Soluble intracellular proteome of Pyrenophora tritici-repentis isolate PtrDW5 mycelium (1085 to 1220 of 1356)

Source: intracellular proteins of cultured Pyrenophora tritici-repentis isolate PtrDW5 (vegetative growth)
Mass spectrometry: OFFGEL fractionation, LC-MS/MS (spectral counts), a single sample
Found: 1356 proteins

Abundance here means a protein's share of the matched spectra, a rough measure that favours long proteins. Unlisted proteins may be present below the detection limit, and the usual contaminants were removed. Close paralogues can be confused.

{"Rank": 1085, "Id": "PTRT_06966", "Name": "Pyrenophora tritici-repentis conserved hypothetical protein (464 aa)", "Share (ppm)": 74}
{"Rank": 1086, "Id": "PTRT_03361", "Name": "Pyrenophora tritici-repentis uracil-DNA glycosylase (306 aa)", "Share (ppm)": 74}
{"Rank": 1087, "Id": "PTRT_01623", "Name": "Pyrenophora tritici-repentis ATP-dependent RNA helicase mss116, mitochondrial precursor (680 aa)", "Share (ppm)": 74}
{"Rank": 1088, "Id": "PTRT_11125", "Name": "Pyrenophora tritici-repentis vacuolar ATP synthase subunit F (156 aa)", "Share (ppm)": 74}
{"Rank": 1089, "Id": "PTRT_10866", "Name": "Pyrenophora tritici-repentis 5'-3' exoribonuclease 2 (1392 aa)", "Share (ppm)": 74}
{"Rank": 1090, "Id": "PTRT_10037", "Name": "Pyrenophora tritici-repentis hypothetical protein (127 aa)", "Share (ppm)": 74}
{"Rank": 1091, "Id": "PTRT_07874", "Name": "Pyrenophora tritici-repentis conserved hypothetical protein (57 aa)", "Share (ppm)": 74}
{"Rank": 1092, "Id": "PTRT_06277", "Name": "Pyrenophora tritici-repentis conserved hypothetical protein (539 aa)", "Share (ppm)": 74}
{"Rank": 1093, "Id": "PTRT_02898", "Name": "Pyrenophora tritici-repentis methylthioribose-1-phosphate isomerase (393 aa)", "Share (ppm)": 74}
{"Rank": 1094, "Id": "PTRT_05389", "Name": "Pyrenophora tritici-repentis conserved hypothetical protein (623 aa)", "Share (ppm)": 74}
{"Rank": 1095, "Id": "PTRT_06977", "Name": "Pyrenophora tritici-repentis RPEL repeat protein (144 aa)", "Share (ppm)": 74}
{"Rank": 1096, "Id": "PTRT_03338", "Name": "Pyrenophora tritici-repentis conserved hypothetical protein (1002 aa)", "Share (ppm)": 74}
{"Rank": 1097, "Id": "PTRT_03204", "Name": "Pyrenophora tritici-repentis variant surface antigen E precursor (629 aa)", "Share (ppm)": 74}
{"Rank": 1098, "Id": "PTRT_03086", "Name": "Pyrenophora tritici-repentis hypothetical protein (128 aa)", "Share (ppm)": 74}
{"Rank": 1099, "Id": "PTRT_03084", "Name": "Pyrenophora tritici-repentis conserved hypothetical protein (314 aa)", "Share (ppm)": 74}
{"Rank": 1100, "Id": "PTRT_03660", "Name": "Pyrenophora tritici-repentis tubulin-folding cofactor B (314 aa)", "Share (ppm)": 74}
{"Rank": 1101, "Id": "PTRT_04630", "Name": "Pyrenophora tritici-repentis mandelate racemase/muconate lactonizing enzyme family protein (431 aa)", "Share (ppm)": 74}
{"Rank": 1102, "Id": "PTRT_01924", "Name": "Pyrenophora tritici-repentis conserved hypothetical protein (143 aa)", "Share (ppm)": 74}
{"Rank": 1103, "Id": "PTRT_00252", "Name": "Pyrenophora tritici-repentis RNA 2'-phosphotransferase (328 aa)", "Share (ppm)": 74}
{"Rank": 1104, "Id": "PTRT_08178", "Name": "Pyrenophora tritici-repentis superoxide dismutase 1 copper chaperone (229 aa)", "Share (ppm)": 74}
{"Rank": 1105, "Id": "PTRT_09175", "Name": "Pyrenophora tritici-repentis homocitrate synthase (486 aa)", "Share (ppm)": 74}
{"Rank": 1106, "Id": "PTRT_09563", "Name": "Pyrenophora tritici-repentis sulfite oxidase, mitochondrial precursor (553 aa)", "Share (ppm)": 74}
{"Rank": 1107, "Id": "PTRT_10570", "Name": "Pyrenophora tritici-repentis conserved hypothetical protein (554 aa)", "Share (ppm)": 74}
{"Rank": 1108, "Id": "PTRT_10686", "Name": "Pyrenophora tritici-repentis cytochrome c oxidase polypeptide IV, mitochondrial precursor (230 aa)", "Share (ppm)": 74}
{"Rank": 1109, "Id": "PTRT_04440", "Name": "Pyrenophora tritici-repentis metallo-beta-lactamase superfamily protein (325 aa)", "Share (ppm)": 74}
{"Rank": 1110, "Id": "PTRT_03369", "Name": "Pyrenophora tritici-repentis tyrosinase (751 aa)", "Share (ppm)": 74}
{"Rank": 1111, "Id": "PTRT_02495", "Name": "Pyrenophora tritici-repentis GPI-anchor transamidase precursor (376 aa)", "Share (ppm)": 74}
{"Rank": 1112, "Id": "PTRT_01345", "Name": "Pyrenophora tritici-repentis pentafunctional AROM polypeptide (426 aa)", "Share (ppm)": 74}
{"Rank": 1113, "Id": "PTRT_02374", "Name": "Pyrenophora tritici-repentis conserved hypothetical protein (413 aa)", "Share (ppm)": 74}
{"Rank": 1114, "Id": "PTRT_02624", "Name": "Pyrenophora tritici-repentis beta-xylosidase (Exo-beta-(1,4)-xylanase) (330 aa)", "Share (ppm)": 74}
{"Rank": 1115, "Id": "PTRT_03343", "Name": "Pyrenophora tritici-repentis hypothetical protein (108 aa)", "Share (ppm)": 74}
{"Rank": 1116, "Id": "PTRT_07194", "Name": "Pyrenophora tritici-repentis factor arrest protein 10 (709 aa)", "Share (ppm)": 74}
{"Rank": 1117, "Id": "PTRT_07404", "Name": "Pyrenophora tritici-repentis leucine rich repeat protein (820 aa)", "Share (ppm)": 74}
{"Rank": 1118, "Id": "PTRT_07545", "Name": "Pyrenophora tritici-repentis dipeptidyl aminopeptidase B (881 aa)", "Share (ppm)": 74}
{"Rank": 1119, "Id": "PTRT_07745", "Name": "Pyrenophora tritici-repentis conserved hypothetical protein (153 aa)", "Share (ppm)": 74}
{"Rank": 1120, "Id": "PTRT_09024", "Name": "Pyrenophora tritici-repentis alcohol dehydrogenase (351 aa)", "Share (ppm)": 74}
{"Rank": 1121, "Id": "PTRT_09507", "Name": "Pyrenophora tritici-repentis monoxygenase (432 aa)", "Share (ppm)": 74}
{"Rank": 1122, "Id": "PTRT_11209", "Name": "Pyrenophora tritici-repentis aldoxime dehydratase (333 aa)", "Share (ppm)": 74}
{"Rank": 1123, "Id": "PTRT_07889", "Name": "Pyrenophora tritici-repentis F-actin-capping protein subunit beta (325 aa)", "Share (ppm)": 61}
{"Rank": 1124, "Id": "PTRT_01344", "Name": "Pyrenophora tritici-repentis pentafunctional AROM polypeptide (865 aa)", "Share (ppm)": 61}
{"Rank": 1125, "Id": "PTRT_11255", "Name": "Pyrenophora tritici-repentis maleylacetate reductase (380 aa)", "Share (ppm)": 61}
{"Rank": 1126, "Id": "PTRT_00374", "Name": "Pyrenophora tritici-repentis methylcrotonoyl-CoA carboxylase subunit alpha, mitochondrial precursor (683 aa)", "Share (ppm)": 61}
{"Rank": 1127, "Id": "PTRT_00279", "Name": "Pyrenophora tritici-repentis Yippee zinc-binding protein (111 aa)", "Share (ppm)": 61}
{"Rank": 1128, "Id": "PTRT_09058", "Name": "Pyrenophora tritici-repentis DNA-directed RNA polymerases I (147 aa)", "Share (ppm)": 61}
{"Rank": 1129, "Id": "PTRT_03698", "Name": "Pyrenophora tritici-repentis conserved hypothetical protein (387 aa)", "Share (ppm)": 61}
{"Rank": 1130, "Id": "PTRT_01430", "Name": "Pyrenophora tritici-repentis chitin synthase B (902 aa)", "Share (ppm)": 61}
{"Rank": 1131, "Id": "PTRT_03664", "Name": "Pyrenophora tritici-repentis cellular nucleic acid binding protein (190 aa)", "Share (ppm)": 61}
{"Rank": 1132, "Id": "PTRT_09342", "Name": "Pyrenophora tritici-repentis alcohol dehydrogenase 1 (367 aa)", "Share (ppm)": 61}
{"Rank": 1133, "Id": "PTRT_04331", "Name": "Pyrenophora tritici-repentis conserved hypothetical protein (120 aa)", "Share (ppm)": 61}
{"Rank": 1134, "Id": "PTRT_03855", "Name": "Pyrenophora tritici-repentis ethanolamine-phosphate cytidylyltransferase (490 aa)", "Share (ppm)": 61}
{"Rank": 1135, "Id": "PTRT_04456", "Name": "Pyrenophora tritici-repentis mitochondrial-processing peptidase subunit beta (470 aa)", "Share (ppm)": 61}
{"Rank": 1136, "Id": "PTRT_05084", "Name": "Pyrenophora tritici-repentis conserved hypothetical protein (185 aa)", "Share (ppm)": 61}
{"Rank": 1137, "Id": "PTRT_09584", "Name": "Pyrenophora tritici-repentis CTP synthase (582 aa)", "Share (ppm)": 61}
{"Rank": 1138, "Id": "PTRT_07914", "Name": "Pyrenophora tritici-repentis conserved hypothetical protein (452 aa)", "Share (ppm)": 61}
{"Rank": 1139, "Id": "PTRT_09021", "Name": "Pyrenophora tritici-repentis seprase (780 aa)", "Share (ppm)": 61}
{"Rank": 1140, "Id": "PTRT_03623", "Name": "Pyrenophora tritici-repentis NADH-ubiquinone oxidoreductase 75 kDa subunit, mitochondrial precursor (710 aa)", "Share (ppm)": 61}
{"Rank": 1141, "Id": "PTRT_00023", "Name": "Pyrenophora tritici-repentis protein phosphatase family protein (816 aa)", "Share (ppm)": 61}
{"Rank": 1142, "Id": "PTRT_00689", "Name": "Pyrenophora tritici-repentis 10 kDa chaperonin (171 aa)", "Share (ppm)": 61}
{"Rank": 1143, "Id": "PTRT_00741", "Name": "Pyrenophora tritici-repentis oxidoreductase domain containing protein (248 aa)", "Share (ppm)": 61}
{"Rank": 1144, "Id": "PTRT_00909", "Name": "Pyrenophora tritici-repentis single-stranded DNA binding protein Ssb2 (190 aa)", "Share (ppm)": 61}
{"Rank": 1145, "Id": "PTRT_03005", "Name": "Pyrenophora tritici-repentis hypothetical protein (329 aa)", "Share (ppm)": 61}
{"Rank": 1146, "Id": "PTRT_03373", "Name": "Pyrenophora tritici-repentis adenylosuccinate synthetase (423 aa)", "Share (ppm)": 61}
{"Rank": 1147, "Id": "PTRT_03907", "Name": "Pyrenophora tritici-repentis conserved hypothetical protein (298 aa)", "Share (ppm)": 61}
{"Rank": 1148, "Id": "PTRT_07999", "Name": "Pyrenophora tritici-repentis methylmalonate-semialdehyde dehydrogenase, mitochondrial precursor (544 aa)", "Share (ppm)": 61}
{"Rank": 1149, "Id": "PTRT_05987", "Name": "Pyrenophora tritici-repentis dihydroxyacetone kinase (593 aa)", "Share (ppm)": 61}
{"Rank": 1150, "Id": "PTRT_06706", "Name": "Pyrenophora tritici-repentis lactoylglutathione lyase (322 aa)", "Share (ppm)": 61}
{"Rank": 1151, "Id": "PTRT_07345", "Name": "Pyrenophora tritici-repentis histidyl-tRNA synthetase (521 aa)", "Share (ppm)": 61}
{"Rank": 1152, "Id": "PTRT_07535", "Name": "Pyrenophora tritici-repentis U4/U6 small nuclear ribonucleoprotein Prp4 (516 aa)", "Share (ppm)": 61}
{"Rank": 1153, "Id": "PTRT_07702", "Name": "Pyrenophora tritici-repentis phenol 2-monooxygenase (625 aa)", "Share (ppm)": 61}
{"Rank": 1154, "Id": "PTRT_06377", "Name": "Pyrenophora tritici-repentis conserved hypothetical protein (284 aa)", "Share (ppm)": 61}
{"Rank": 1155, "Id": "PTRT_06328", "Name": "Pyrenophora tritici-repentis nucleolar protein 5A (519 aa)", "Share (ppm)": 61}
{"Rank": 1156, "Id": "PTRT_00599", "Name": "Pyrenophora tritici-repentis ubiquitin fusion degradation protein (358 aa)", "Share (ppm)": 61}
{"Rank": 1157, "Id": "PTRT_06684", "Name": "Pyrenophora tritici-repentis conserved hypothetical protein (439 aa)", "Share (ppm)": 61}
{"Rank": 1158, "Id": "PTRT_05652", "Name": "Pyrenophora tritici-repentis hypothetical protein (824 aa)", "Share (ppm)": 61}
{"Rank": 1159, "Id": "PTRT_10800", "Name": "Pyrenophora tritici-repentis calmodulin (114 aa)", "Share (ppm)": 61}
{"Rank": 1160, "Id": "PTRT_10474", "Name": "Pyrenophora tritici-repentis translationally-controlled tumor protein (170 aa)", "Share (ppm)": 61}
{"Rank": 1161, "Id": "PTRT_09243", "Name": "Pyrenophora tritici-repentis conserved hypothetical protein (1385 aa)", "Share (ppm)": 61}
{"Rank": 1162, "Id": "PTRT_09016", "Name": "Pyrenophora tritici-repentis conserved hypothetical protein (411 aa)", "Share (ppm)": 61}
{"Rank": 1163, "Id": "PTRT_08159", "Name": "Pyrenophora tritici-repentis hypothetical protein (157 aa)", "Share (ppm)": 61}
{"Rank": 1164, "Id": "PTRT_08095", "Name": "Pyrenophora tritici-repentis cytoplasmic dynein 1 intermediate chain 2 (700 aa)", "Share (ppm)": 61}
{"Rank": 1165, "Id": "PTRT_07896", "Name": "Pyrenophora tritici-repentis conserved hypothetical protein (94 aa)", "Share (ppm)": 61}
{"Rank": 1166, "Id": "PTRT_07878", "Name": "Pyrenophora tritici-repentis serine/threonine kinase 16 (416 aa)", "Share (ppm)": 61}
{"Rank": 1167, "Id": "PTRT_06003", "Name": "Pyrenophora tritici-repentis mRNA turnover protein 4 (236 aa)", "Share (ppm)": 61}
{"Rank": 1168, "Id": "PTRT_04005", "Name": "Pyrenophora tritici-repentis plasma membrane ATPase (978 aa)", "Share (ppm)": 61}
{"Rank": 1169, "Id": "PTRT_07341", "Name": "Pyrenophora tritici-repentis NIPSNAP family protein (337 aa)", "Share (ppm)": 61}
{"Rank": 1170, "Id": "PTRT_03479", "Name": "Pyrenophora tritici-repentis tubulin alpha chain (451 aa)", "Share (ppm)": 61}
{"Rank": 1171, "Id": "PTRT_02140", "Name": "Pyrenophora tritici-repentis serine hydroxymethyltransferase (495 aa)", "Share (ppm)": 61}
{"Rank": 1172, "Id": "PTRT_01946", "Name": "Pyrenophora tritici-repentis dolichyl-diphosphooligosaccharide-protein glycosyltransferase (466 aa)", "Share (ppm)": 61}
{"Rank": 1173, "Id": "PTRT_00966", "Name": "Pyrenophora tritici-repentis BAR domain containing protein (200 aa)", "Share (ppm)": 61}
{"Rank": 1174, "Id": "PTRT_00900", "Name": "Pyrenophora tritici-repentis glucan 1,3-beta-glucosidase precursor (306 aa)", "Share (ppm)": 61}
{"Rank": 1175, "Id": "PTRT_00889", "Name": "Pyrenophora tritici-repentis conserved hypothetical protein (400 aa)", "Share (ppm)": 61}
{"Rank": 1176, "Id": "PTRT_07090", "Name": "Pyrenophora tritici-repentis methyltransferase UbiE (275 aa)", "Share (ppm)": 61}
{"Rank": 1177, "Id": "PTRT_11101", "Name": "Pyrenophora tritici-repentis leukotriene A-4 hydrolase hydrolase (646 aa)", "Share (ppm)": 61}
{"Rank": 1178, "Id": "PTRT_10551", "Name": "Pyrenophora tritici-repentis ubiquitin carboxyl-terminal hydrolase 2 (312 aa)", "Share (ppm)": 61}
{"Rank": 1179, "Id": "PTRT_10953", "Name": "Pyrenophora tritici-repentis peptidase S41 family protein (782 aa)", "Share (ppm)": 61}
{"Rank": 1180, "Id": "PTRT_04413", "Name": "Pyrenophora tritici-repentis asparagine synthetase (582 aa)", "Share (ppm)": 61}
{"Rank": 1181, "Id": "PTRT_10980", "Name": "Pyrenophora tritici-repentis WSC domain containing protein (492 aa)", "Share (ppm)": 61}
{"Rank": 1182, "Id": "PTRT_07534", "Name": "Pyrenophora tritici-repentis 5-azacytidine resistance protein azr1 (441 aa)", "Share (ppm)": 61}
{"Rank": 1183, "Id": "PTRT_08297", "Name": "Pyrenophora tritici-repentis transmembrane protein PFT27 (516 aa)", "Share (ppm)": 61}
{"Rank": 1184, "Id": "PTRT_08902", "Name": "Pyrenophora tritici-repentis vesicle-associated membrane protein 712 (338 aa)", "Share (ppm)": 61}
{"Rank": 1185, "Id": "PTRT_09226", "Name": "Pyrenophora tritici-repentis 1,3-beta-glucanosyltransferase gel3 precursor (560 aa)", "Share (ppm)": 61}
{"Rank": 1186, "Id": "PTRT_10208", "Name": "Pyrenophora tritici-repentis conserved hypothetical protein (1654 aa)", "Share (ppm)": 61}
{"Rank": 1187, "Id": "PTRT_10499", "Name": "Pyrenophora tritici-repentis polymyxin B resistance protein kinase (676 aa)", "Share (ppm)": 61}
{"Rank": 1188, "Id": "PTRT_10519", "Name": "Pyrenophora tritici-repentis oxysterol binding protein 1 (1260 aa)", "Share (ppm)": 61}
{"Rank": 1189, "Id": "PTRT_11059", "Name": "Pyrenophora tritici-repentis conserved hypothetical protein (567 aa)", "Share (ppm)": 61}
{"Rank": 1190, "Id": "PTRT_11223", "Name": "Pyrenophora tritici-repentis ABC transporter CDR4 (1939 aa)", "Share (ppm)": 61}
{"Rank": 1191, "Id": "PTRT_11562", "Name": "Pyrenophora tritici-repentis diaminopropionate ammonia-lyase (224 aa)", "Share (ppm)": 61}
{"Rank": 1192, "Id": "PTRT_02158", "Name": "Pyrenophora tritici-repentis DNA replication licensing factor mcm4 (1016 aa)", "Share (ppm)": 49}
{"Rank": 1193, "Id": "PTRT_03767", "Name": "Pyrenophora tritici-repentis conserved hypothetical protein (346 aa)", "Share (ppm)": 49}
{"Rank": 1194, "Id": "PTRT_03298", "Name": "Pyrenophora tritici-repentis golgi reassembly stacking protein 1 (344 aa)", "Share (ppm)": 49}
{"Rank": 1195, "Id": "PTRT_07157", "Name": "Pyrenophora tritici-repentis ATP synthase delta chain, mitochondrial precursor (166 aa)", "Share (ppm)": 49}
{"Rank": 1196, "Id": "PTRT_01421", "Name": "Pyrenophora tritici-repentis sucrase/ferredoxin domain containing protein (503 aa)", "Share (ppm)": 49}
{"Rank": 1197, "Id": "PTRT_00878", "Name": "Pyrenophora tritici-repentis ATP-binding cassette sub-family F member 3 (595 aa)", "Share (ppm)": 49}
{"Rank": 1198, "Id": "PTRT_03946", "Name": "Pyrenophora tritici-repentis isoamyl alcohol oxidase (566 aa)", "Share (ppm)": 49}
{"Rank": 1199, "Id": "PTRT_03828", "Name": "Pyrenophora tritici-repentis polyadenylate-binding protein 2 (Poly(A)-binding protein 2) (208 aa)", "Share (ppm)": 49}
{"Rank": 1200, "Id": "PTRT_04341", "Name": "Pyrenophora tritici-repentis actin-interacting protein (Bud6/Aip3) (999 aa)", "Share (ppm)": 49}
{"Rank": 1201, "Id": "PTRT_07926", "Name": "Pyrenophora tritici-repentis C-3 sterol dehydrogenase/C-4 decarboxylase family protein (372 aa)", "Share (ppm)": 49}
{"Rank": 1202, "Id": "PTRT_08982", "Name": "Pyrenophora tritici-repentis vacuolar ATP synthase subunit D (255 aa)", "Share (ppm)": 49}
{"Rank": 1203, "Id": "PTRT_08006", "Name": "Pyrenophora tritici-repentis conserved hypothetical protein (471 aa)", "Share (ppm)": 49}
{"Rank": 1204, "Id": "PTRT_08175", "Name": "Pyrenophora tritici-repentis hypothetical protein (559 aa)", "Share (ppm)": 49}
{"Rank": 1205, "Id": "PTRT_08515", "Name": "Pyrenophora tritici-repentis conserved hypothetical protein (94 aa)", "Share (ppm)": 49}
{"Rank": 1206, "Id": "PTRT_08644", "Name": "Pyrenophora tritici-repentis acetolactate synthase, mitochondrial precursor (691 aa)", "Share (ppm)": 49}
{"Rank": 1207, "Id": "PTRT_08647", "Name": "Pyrenophora tritici-repentis leucine zipper protein 1 (1156 aa)", "Share (ppm)": 49}
{"Rank": 1208, "Id": "PTRT_06505", "Name": "Pyrenophora tritici-repentis predicted protein (295 aa)", "Share (ppm)": 49}
{"Rank": 1209, "Id": "PTRT_08803", "Name": "Pyrenophora tritici-repentis conserved hypothetical protein (166 aa)", "Share (ppm)": 49}
{"Rank": 1210, "Id": "PTRT_09063", "Name": "Pyrenophora tritici-repentis predicted protein (318 aa)", "Share (ppm)": 49}
{"Rank": 1211, "Id": "PTRT_04708", "Name": "Pyrenophora tritici-repentis quinone oxidoreductase (340 aa)", "Share (ppm)": 49}
{"Rank": 1212, "Id": "PTRT_09368", "Name": "Pyrenophora tritici-repentis conserved hypothetical protein (276 aa)", "Share (ppm)": 49}
{"Rank": 1213, "Id": "PTRT_10706", "Name": "Pyrenophora tritici-repentis calcium/calmodulin-dependent protein kinase type 2 (635 aa)", "Share (ppm)": 49}
{"Rank": 1214, "Id": "PTRT_11294", "Name": "Pyrenophora tritici-repentis predicted protein (485 aa)", "Share (ppm)": 49}
{"Rank": 1215, "Id": "PTRT_02581", "Name": "Pyrenophora tritici-repentis thioredoxin (193 aa)", "Share (ppm)": 49}
{"Rank": 1216, "Id": "PTRT_02892", "Name": "Pyrenophora tritici-repentis DNAJ domain containing protein (251 aa)", "Share (ppm)": 49}
{"Rank": 1217, "Id": "PTRT_03130", "Name": "Pyrenophora tritici-repentis GMP synthase (542 aa)", "Share (ppm)": 49}
{"Rank": 1218, "Id": "PTRT_05344", "Name": "Pyrenophora tritici-repentis conserved hypothetical protein (294 aa)", "Share (ppm)": 49}
{"Rank": 1219, "Id": "PTRT_08787", "Name": "Pyrenophora tritici-repentis sphingolipid C9-methyltransferase (475 aa)", "Share (ppm)": 49}
{"Rank": 1220, "Id": "PTRT_07111", "Name": "Pyrenophora tritici-repentis 40S ribosomal protein S9 (194 aa)", "Share (ppm)": 49}